**mycP1 (Mycosin-1), Mycobacterium tuberculosis**

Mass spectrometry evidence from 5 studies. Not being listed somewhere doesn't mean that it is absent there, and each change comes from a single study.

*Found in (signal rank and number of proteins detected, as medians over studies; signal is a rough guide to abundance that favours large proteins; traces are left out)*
* cultured cells  no. 950 of 2300 (4 studies, 480 to 1500)

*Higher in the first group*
* corramycin (0.125x MIC, 5 d) vs DMSO — Mycobacterium tuberculosis H37Ra cells grown in 7H9 medium with OADC — 1.9-fold (n=4)
* acid stress pH 4.5 vs pH 6.5 — culture filtrate of Mycobacterium tuberculosis clinical isolate S169 cultures — 2.5-fold (n=3)